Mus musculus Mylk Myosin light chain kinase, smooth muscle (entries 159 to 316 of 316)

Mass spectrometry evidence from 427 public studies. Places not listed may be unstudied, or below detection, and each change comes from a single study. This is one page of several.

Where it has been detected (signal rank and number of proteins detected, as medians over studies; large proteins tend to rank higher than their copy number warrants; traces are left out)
skin fibroblasts	no. 2700 of 5400 (1 study)
liver sinusoidal endothelial cells	no. 3100 of 6500 (1 study)
cerebral cortex	no. 2700 of 5000 (7 studies, 1300 to 4600)
blood progenitor cells	no. 3500 of 8300 (1 study)
liver endothelial cells	no. 2500 of 4100 (1 study)
NCU10K cells	no. 2400 of 3600 (1 study)
BMA3.1A7 cells	no. 3000 of 5500 (1 study)
spermatocytes	no. 3400 of 7000 (1 study)
round spermatids	no. 3400 of 6100 (2 studies, 3100 to 3600)
fibroblasts	no. 3500 of 6400 (2 studies, 3300 to 3700)
intestinal organoids	no. 3200 of 5300 (2 studies, 2900 to 3600)
CD4+ T cells	no. 3400 of 6000 (2 studies, 2700 to 4200)
peritoneal macrophages	no. 3800 of 6800 (1 study)
MutuDC cells	no. 3700 of 6400 (1 study)
prefrontal cortex	no. 3700 of 6200 (3 studies, 2800 to 4300)
lung adenocarcinoma cells	no. 3500 of 5500 (1 study)
blood myeloid cells	no. 3700 of 6000 (1 study)
astrocytes	no. 3800 of 6200 (1 study)
hypothalamus	no. 4000 of 7100 (3 studies, 1900 to 4300)
NIH-3T3 cells	no. 4000 of 6800 (1 study)
B16 cells	no. 3600 of 5600 (1 study)
splenic red pulp macrophages	no. 3900 of 6400 (1 study)
cultured microglia	no. 4700 of 7000 (1 study)
embryo head	no. 5000 of 7400 (1 study)
B16-F10 cells	no. 5000 of 7400 (1 study)

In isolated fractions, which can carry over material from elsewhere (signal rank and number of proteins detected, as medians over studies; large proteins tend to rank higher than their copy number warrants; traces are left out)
small intestine, extracellular vesicles	no. 20 of 900 (1 study)
prostate dorsolateral lobe, extracellular matrix	no. 58 of 1200 (1 study)
urinary bladder, integral membranes	no. 76 of 1800 (1 study)
small intestinal epithelial cells, cytosol	no. 340 of 4900 (1 study)
lung, soluble fraction	no. 220 of 1900 (1 study)
lung, nuclear extract	no. 440 of 7400 (1 study)
lung, insoluble fraction	no. 250 of 2000 (1 study)
brain microvessels, microvascular fragments	no. 540 of 9100 (1 study)
blood serum, depleted of abundant proteins	no. 250 of 1700 (2 studies, 160 to 340)
blood serum, VLDL	no. 220 of 960 (1 study)
MC3T3-E1 cells, matrix vesicles	no. 340 of 1600 (1 study)
gastrocnemius muscle, soluble fraction	no. 640 of 4300 (1 study)
heart left ventricle, soluble fraction	no. 650 of 3800 (1 study)
liver, post-nuclear supernatant	no. 660 of 3800 (1 study)
lung, extracellular vesicles	no. 550 of 2600 (1 study)
brain endothelial cells, extracellular vesicles	no. 760 of 4900 (1 study)
lung, integral membranes	no. 520 of 2200 (1 study)
hepatic stellate cells, cytosol	no. 620 of 3100 (1 study)
liver, extracellular matrix	no. 600 of 2800 (1 study)
cancer-associated fibroblasts, culture medium	no. 680 of 3400 (1 study)
heart, membranes	no. 1000 of 4900 (1 study)
kidney, nuclear extract	no. 1200 of 7200 (1 study)
primary myoblasts, cytoplasm	no. 1100 of 3800 (1 study)

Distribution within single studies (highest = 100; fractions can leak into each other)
left ventricle 100, right ventricle 84, left atrium 48, right atrium 46
mesangial cells 100, podocytes 87, glomerular endothelial cells 7
kidney 100, liver 35, brain 16
intestinal smooth muscle 100, intestinal crypt (Paneth cell-enriched) 2, intestinal villus 2
tendon 100, muscle-tendon junction 46, skeletal muscle 46
microglia 100, cultured microglia 32, BV-2 cells 7
kidney 100, liver 48, brain 37
stomach 100, large intestine 93, small intestine 46, lung 30, down to brain 2
sciatic nerve 100, paw skin 90, dorsal root ganglion 27, dorsal spinal cord 8

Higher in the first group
brain of C57BL/6J mice; 4 weeks vs 1 week of age: 1.8× (n=9)
EpCAM+ colonic epithelial cells sorted from distal colon of C57BL/6 mice; C. rodentium-attached vs non-attached cells, wild-type infection at 6 dpi: 2.6× (n=3)
EpCAM+ colonic epithelial cells sorted from distal colon of C57BL/6 mice; C. rodentium-attached vs non-attached cells, CRM12 infection at 6 dpi: 2.4× (n=3)
immortalized mouse embryonic fibroblasts; Clpp knockout plus Lonp1 knockdown vs control: quantified only in CLPP KO + LONP1 KD (n=3)
immortalized mouse embryonic fibroblasts; Lonp1 siRNA knockdown vs non-targeting siRNA, both in Clpp knockout cells: quantified only in CLPP KO + LONP1 KD (n=3)
mini-gut organoids grown from mouse Lgr5+ intestinal stem cells in Matrigel; differentiated enterocyte-like state (Wnt inhibition with IWP-2) vs crypt-like state (Wnt stimulation with CHIR99021): 2.4× (n=3)
mini-gut organoids grown in Matrigel from mouse Lgr5+ intestinal stem cells; differentiated (Wnt inhibition, IWP-2) vs crypt-like (Wnt stimulation, CHIR99021): 2.4× (n=3)
kidney of adult mice; unilateral ureteral obstruction vs sham operation: 2× (n=5)
livers of 5-week-old HyD-LIR flox/flox mice; hepatocyte-specific HyD-LIR-Venus expression (Alb-Cre) vs HyD-LIR flox/flox control without Cre: 1.5×
liver of male C57BL/6 mice; CCl4 vs olive oil control: 1.4× (n=3)
liver of mice; advanced NASH (fibrotic) vs normal: 1.6× (n=8)
cytoplasmic fraction of livers from 3-month-old C57BL/6 mice; hepatocyte-specific Atg7 knockout vs control: 2×
cytoplasmic fraction of livers from 3-month-old C57BL/6 mice; hepatocyte Atg7 knockout with p62 S351A vs control: 2×
quiescent primary lung fibroblasts from mice, grown to confluence in culture; 32 °C vs 37 °C, both in 350 mOsm/l medium: 1.4× (n=2)
pancreatic islets of female mice; beta-cell Vps41 knockout vs floxed control: 2.4× (n=3)
sorted male germ cells from mouse testis; round spermatids vs late diplotene spermatocytes: 3× (n=3)
sorted male germ cells from mouse testis; early diplotene vs late pachytene spermatocytes: 1.5× (n=3)
testis of six-week-old male C57 mice; NHWD870 (4 mg/kg, 3 weeks) vs untreated: 1.4× (n=3)
in vitro-expanded IL-17-producing γδ T cells from mouse lymph nodes; IL-1β and IL-23 (psoriatic) vs IL-7 alone (homeostatic): 2× (n=12)

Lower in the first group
aorta arch of adult male Ldlr-/- mice; high-fat diet vs normal chow diet: 1.7× (n=5)
aorta segments of adult male Apoe-/- mice; angiotensin II infusion vs saline: 3.2× (n=48)
aorta segments of adult male Ldlr-/- mice; angiotensin II infusion vs saline: 2.2× (n=48)
aorta of Ldlr-deficient mice; high-fat diet vs regular chow diet, 6 months: 2.3× (n=4)
whole aorta of Srf-floxed mice treated with tamoxifen; smooth muscle Srf knockout vs Cre-negative control: 1.6× (n=6)
aortic arch of 10-week-old mice (formalin-fixed, paraffin-embedded); LmnaG609G/G609G progeria (Mmp13+/+) vs wild type: 1.7× (n=5)
mouse Ba/F3 cells expressing FLT3-ITD with the insertion in the tyrosine kinase domain; quizartinib (24 h) vs untreated: 2.2× (n=4)
mouse C3H10T1/2 cells; Acly shRNA knockdown vs control: quantified only in control (n=3)
carotid artery and aortic vessel segments of ApoE-/- C57BL/6J mice on a high-fat diet after tandem stenosis surgery; unstable plaque vs healthy plaque-free artery: 3.1× (n=8)
decellularized extracellular matrix of colon from mice; DSS colitis day 10 vs healthy: 1.9× (n=5)
decellularized extracellular matrix of colon from mice; DSS colitis day 38 vs healthy: 2.6× (n=5)
isolated colonic epithelial cells of mice; epithelial Dhps deletion vs floxed control, both infected with Citrobacter rodentium: 1.5× (n=3)
intestinal epithelial cells isolated from the colon of mice; wild-type Citrobacter rodentium infection vs uninfected: 2.2× (n=2)
kidney of C57BL/6J mice; 4 weeks vs 1 week of age: 1.5× (n=10)
liver of male C57BL/6 mice; NPLC0393 vs no NPLC0393, both with CCl4: 1.4× (n=3)
liver of female Lal-/- (lysosomal acid lipase-deficient) mice; lanifibranor (30 mg/kg, 21 days) vs vehicle: 1.5× (n=4)
liver of mice; liver-specific Lonp1 knockout vs wild type: 1.6× (n=3)
allograft tumors of mouse melanoma cells grown in C57BL/6 mice; Ndufs4 knockout vs non-targeting control: 1.4× (n=4)
primary hepatocytes isolated from liver of adult male C57BL/6NTac mice and 2D-cultured vs liver of adult male C57BL/6NTac mice; 24 h 2D culture of primary hepatocytes vs whole liver: 2.9× (n=8)
superior mesenteric artery of 14-week-old mice; smooth muscle-specific LRP1 knockout vs wild type: 3.8× (n=4)

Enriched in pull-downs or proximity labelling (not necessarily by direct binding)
anti-V5 immunoprecipitates from mouse embryonic fibroblasts expressing V5-tagged ETV1; V5-ETV1 anti-V5 pull-down vs V5 peptide-competed control: 3.3× (n=2)

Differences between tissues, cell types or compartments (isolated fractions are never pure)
Mus musculus; isolated brain endothelial cells vs full brain tissue: 13× higher (n=4)
Mus musculus; GFP-positive interneurons vs GFP-negative cells, both sham: 2.3× lower (n=6)
Mus musculus; dorsal spinal cord vs dorsal root ganglia: 3.2× lower (n=6)
laser-capture microdissected regions of mouse small intestine; crypt region (Paneth cell-enriched) vs smooth muscle: 35× lower (n=3)
Mus musculus; kidney vs brain: 6× higher (n=2)
Mus musculus; kidney vs brain: 2.7× higher (n=2)
Mus musculus nuclear extract; kidney vs liver, ZT4: 2.2× higher (n=3)
Mus musculus nuclear extract; kidney vs liver, ZT7: 3.1× higher (n=3)
Mus musculus; abscess vs cortex, 4 days post infection: 2.6× lower (n=3)
heart tissue of mice; left atrium vs left ventricle: 2× lower (n=3)
Mus musculus; Lgr5-high cells vs Lgr5-low cells: 2.1× lower (n=12)
Mus musculus; liver vs brain: 2.1× higher (n=2)
Mus musculus; lung vs kidney: quantified only in lung (n=3)
Mus musculus nuclear extract; lung vs liver, ZT7: 5.6× higher (n=3)
Mus musculus nuclear extract; lung vs liver, ZT10: 7.2× higher (n=3)
Mus musculus; mesangial cells vs endothelial cells: 14× higher (n=5)
Mus musculus; podocytes vs endothelial cells: 11× higher (n=5)
heart tissue of mice; right atrium vs right ventricle: 1.8× lower (n=3)
Mus musculus; epithelial cell-enriched fraction vs whole jejunum tissue: 25× lower (n=9)
soleus muscle of mice, dissected into parts; tendon vs central muscle: 2.1× higher (n=4)
soleus muscle of mice, dissected into parts; tendon vs muscle-tendon junction: 2.1× higher (n=4)

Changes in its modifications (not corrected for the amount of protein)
S1639 phosphorylation (Q6PDN3): quiescent primary lung fibroblasts from mice, grown to confluence in culture; 32 °C vs 37 °C, both in 350 mOsm/l medium: 1.5× lower (n=2)
S1795 phosphorylation (Q6PDN3): 3T3-L1 adipocytes differentiated in culture from fibroblasts; BCNU and auranofin (2 h) vs untreated, both without insulin: 2× higher (n=4)
S1795 phosphorylation (Q6PDN3): 3T3-L1 adipocytes differentiated in culture from fibroblasts; BCNU and auranofin (2 h) vs untreated, both stimulated with insulin: 2.6× higher (n=4)
S1795 phosphorylation (Q6PDN3): 3T3-L1 adipocytes differentiated in culture from fibroblasts; insulin stimulation vs no insulin, both untreated: 2× higher (n=4)
S1795 phosphorylation (Q6PDN3): mouse 3T3-L1 adipocytes differentiated in culture; insulin (100 nM, 10 min) vs no insulin, in control cells: 6.2× higher (n=6)
S1795 phosphorylation (Q6PDN3): mouse 3T3-L1 adipocytes differentiated in culture; insulin (100 nM, 10 min) vs no insulin, in MPQ-treated cells: 9.5× higher (n=4)
S1795 phosphorylation (Q6PDN3): mouse 3T3-L1 adipocytes differentiated in culture; insulin (100 nM, 10 min) vs no insulin, in antimycin A-treated cells: 15× higher (n=4)
S1795 phosphorylation (Q6PDN3): mouse 3T3-L1 adipocytes differentiated in culture; chronic insulin vs untreated, both insulin-stimulated: 2.8× lower (n=4)
S1795 phosphorylation (Q6PDN3): mouse Ba/F3 pro-B cells expressing JAK2; ruxolitinib and EPO vs EPO alone, wild-type JAK2: quantified only in WT EPO (n=4)
S1798 phosphorylation (Q6PDN3): 3T3-L1 adipocytes differentiated in culture from fibroblasts; BCNU and auranofin (2 h) vs untreated, both without insulin: 2.1× lower (n=4)
S1798 phosphorylation (Q6PDN3): mouse 3T3-L1 adipocytes differentiated in culture; insulin (100 nM, 10 min) vs no insulin, in control cells: 2.4× higher (n=6)
S1798 phosphorylation (Q6PDN3): quiescent primary lung fibroblasts from mice, grown to confluence in culture; 32 °C vs 37 °C, both in 350 mOsm/l medium: 1.3× higher (n=2)
S1801 phosphorylation (Q6PDN3): mouse 3T3-L1 adipocytes differentiated in culture; dexamethasone vs untreated, both insulin-stimulated: 1.7× higher (n=4)
S1801 phosphorylation (Q6PDN3): mouse 3T3-L1 adipocytes differentiated in culture; TNF vs untreated, both insulin-stimulated: 2.3× higher (n=4)
S1801 phosphorylation (Q6PDN3): mouse Ba/F3 pro-B cells expressing JAK2; ruxolitinib and EPO vs EPO alone, wild-type JAK2: 2.8× lower (n=4)
S1801 phosphorylation (Q6PDN3): ULK1/ULK2 double knockout mouse embryonic fibroblasts; HBSS starvation (1 h) vs fed DMEM, in ULK1-re-expressing cells: 2× lower (n=5)
S1801 phosphorylation (Q6PDN3): quiescent primary lung fibroblasts from mice, grown to confluence in culture; 450 mOsm/l medium vs 350 mOsm/l control, both at 37 °C: 1.3× higher (n=2)
S263 phosphorylation (Q6PDN3): ULK1/ULK2 double knockout mouse embryonic fibroblasts; HBSS starvation (1 h) vs fed DMEM, in ULK1-re-expressing cells: 2× lower (n=5)
S263 phosphorylation (Q6PDN3): quiescent primary lung fibroblasts from mice, grown to confluence in culture; 32 °C vs 37 °C, both in 350 mOsm/l medium: 1.9× higher (n=2)
S306 phosphorylation (Q6PDN3): mouse Ba/F3 pro-B cells expressing JAK2; JAK2 V617F vs wild-type JAK2, both untreated: 2.1× lower (n=4)
S353 phosphorylation (Q6PDN3): mouse 3T3-L1 adipocytes differentiated in culture; chronic insulin vs untreated, both insulin-stimulated: 1.7× lower (n=4)
S355 phosphorylation (Q6PDN3): 3T3-L1 adipocytes differentiated in culture from fibroblasts; BCNU and auranofin (2 h) vs untreated, both stimulated with insulin: 1.6× lower (n=4)
S355 phosphorylation (Q6PDN3): mouse Ba/F3 pro-B cells expressing JAK2; EPO vs untreated, wild-type JAK2: quantified only in WT EPO (n=4)
S355 phosphorylation (Q6PDN3): mouse Ba/F3 pro-B cells expressing JAK2; ruxolitinib and EPO vs EPO alone, wild-type JAK2: 2× higher (n=4)
S355 phosphorylation (Q6PDN3): liver of mice; long-acting glucagon analogue vs vehicle, chow diet: 4.2× lower (n=4)
S355 phosphorylation (Q6PDN3): liver of mice; long-acting glucagon analogue vs vehicle, wild type on high-fat diet: 3.8× lower (n=4)
S355 phosphorylation (Q6PDN3): quiescent primary lung fibroblasts from mice, grown to confluence in culture; 32 °C vs 37 °C, both in 350 mOsm/l medium: 2.4× higher (n=2)
S377 phosphorylation (Q6PDN3): mouse Ba/F3 pro-B cells expressing JAK2; JAK2 V617F vs wild-type JAK2, both untreated: 2.3× lower (n=4)
S377 phosphorylation (Q6PDN3): ULK1/ULK2 double knockout mouse embryonic fibroblasts; HBSS starvation (1 h) vs fed DMEM, in ULK1-re-expressing cells: 2.2× lower (n=5)
S602 phosphorylation (Q6PDN3): ULK1/ULK2 double knockout mouse embryonic fibroblasts; HBSS starvation (1 h) vs fed DMEM, in ULK1-re-expressing cells: 2.1× lower (n=5)
S602 phosphorylation (Q6PDN3): quiescent primary lung fibroblasts from mice, grown to confluence in culture; 450 mOsm/l medium vs 350 mOsm/l control, both at 37 °C: 1.8× higher (n=2)
S802 phosphorylation (Q6PDN3): quiescent primary lung fibroblasts from mice, grown to confluence in culture; 32 °C vs 37 °C, both in 350 mOsm/l medium: 1.7× higher (n=2)
S935 phosphorylation (Q6PDN3): mouse Ba/F3 pro-B cells expressing JAK2; JAK2 V617F vs wild-type JAK2, both untreated: 1.9× lower (n=4)
S935 phosphorylation (Q6PDN3): mouse Ba/F3 pro-B cells expressing JAK2; ruxolitinib and EPO vs EPO alone, wild-type JAK2: 1.7× higher (n=4)
S935 phosphorylation (Q6PDN3): quiescent primary lung fibroblasts from mice, grown to confluence in culture; 450 mOsm/l medium vs 350 mOsm/l control, both at 37 °C: 1.4× higher (n=2)
S935 phosphorylation (Q6PDN3): quiescent primary lung fibroblasts from mice, grown to confluence in culture; 32 °C vs 37 °C, both in 350 mOsm/l medium: 1.4× higher (n=2)
T1796 phosphorylation (Q6PDN3): mouse 3T3-L1 adipocytes differentiated in culture; insulin (100 nM, 10 min) vs no insulin, in control cells: 4.6× higher (n=6)
T1796 phosphorylation (Q6PDN3): mouse 3T3-L1 adipocytes differentiated in culture; insulin (100 nM, 10 min) vs no insulin, in antimycin A-treated cells: 12× higher (n=4)
T1796 phosphorylation (Q6PDN3): mouse 3T3-L1 adipocytes differentiated in culture; dexamethasone vs untreated, both unstimulated: 3.7× higher (n=4)
T1800 phosphorylation (Q6PDN3): mouse 3T3-L1 adipocytes differentiated in culture; insulin (100 nM, 10 min) vs no insulin, in MPQ-treated cells: 7.2× higher (n=4)